# Rattus norvegicus Cntn1, Contactin-1

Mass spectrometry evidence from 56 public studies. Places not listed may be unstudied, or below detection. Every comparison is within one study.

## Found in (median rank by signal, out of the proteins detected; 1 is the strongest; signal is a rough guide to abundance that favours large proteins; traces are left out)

• cerebrospinal fluid; #22 of 730 (2 studies, 16 to 27)
• medial amygdala; #88 of 4500 (1 study)
• hippocampus; #95 of 4000 (11 studies, middle half 68 to 150)
• nucleus accumbens; #140 of 5900 (2 studies, 79 to 200)
• neocortex; #100 of 3300 (1 study)
• medial prefrontal cortex; #120 of 4500 (1 study)
• lateral septum; #120 of 3800 (1 study)
• visual cortex; #87 of 1900 (1 study)
• frontal cortex; #180 of 5800 (2 studies, 100 to 250)
• brain; #140 of 3200 (9 studies, middle half 130 to 140)
• spinal cord; #180 of 5500 (4 studies, 52 to 350)
• spinal dorsal horn; #110 of 1700 (1 study)
• cerebral cortex; #200 of 3900 (1 study)
• cerebellum molecular layer; #240 of 5100 (1 study)
• neurointermediate lobe of pituitary; #320 of 7400 (2 studies, 250 to 380)
• trigeminal ganglion; #260 of 4800 (1 study)
• cerebellar white matter; #280 of 4900 (1 study)
• cortical neurons; #330 of 3300 (2 studies, 150 to 510)
• oligodendrocyte precursor cells; #750 of 3400 (1 study)
• cochlea; #700 of 2000 (1 study)
• INS-1 832/13 cells; #1900 of 3200 (1 study)
• INS-1E cells; #4700 of 10000 (1 study)

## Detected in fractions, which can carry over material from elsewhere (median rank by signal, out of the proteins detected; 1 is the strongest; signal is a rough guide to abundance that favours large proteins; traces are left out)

• hippocampus, synaptoneurosomes; #33 of 3800 (1 study)
• prefrontal cortex, synaptosomes; #35 of 1800 (1 study)
• cortical neurons, cell surface; #24 of 830 (1 study)
• frontal cortex, synaptosomes; #69 of 6700 (1 study)
• hippocampus, synaptosomes; #47 of 2100 (1 study)
• prefrontal cortex, non-synaptic mitochondria; #35 of 960 (1 study)
• prefrontal cortex, synaptosol; #33 of 850 (1 study)
• cultured neurons, membranes; #71 of 2300 (1 study)
• striatum, membranes; #75 of 2400 (1 study)
• prefrontal cortex, cytosol; #69 of 1200 (2 studies)
• brain, synaptic vesicles; #190 of 2300 (2 studies, 150 to 220)
• INS-1E cells, nucleus; #960 of 9300 (1 study)

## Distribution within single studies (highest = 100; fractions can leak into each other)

• brain 100, skeletal muscle 2, lung 1
• fractions of INS-1E cells: nucleus 100, whole 7, membranes 4, cytoplasm 2

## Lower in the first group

• thapsigargin 200 nM (24 h) vs untreated — rat INS-1E insulinoma cells — 1.5-fold (n=2)
• 1 day of differentiation vs undifferentiated myoblasts — membrane-enriched fraction of rat L6 myoblast cell line differentiated into myotubes — 1.4-fold (n=3)
• 3 days of differentiation vs undifferentiated myoblasts — membrane-enriched fraction of rat L6 myoblast cell line differentiated into myotubes — 2-fold (n=3)
• 7-day myotubes vs undifferentiated myoblasts — membrane-enriched fraction of rat L6 myoblast cell line differentiated into myotubes — 1.8-fold (n=3)

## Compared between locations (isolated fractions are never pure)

• brain vs liver — Rattus norvegicus — quantified only in brain (n=3)
• cytoplasm vs total lysate — Rattus norvegicus INS-1E cells — 4.9-fold lower (n=3)
• membrane fraction vs total lysate — Rattus norvegicus INS-1E cells — 1.5-fold lower (n=3)
• nucleus vs total lysate — Rattus norvegicus INS-1E cells — 14-fold higher (n=3)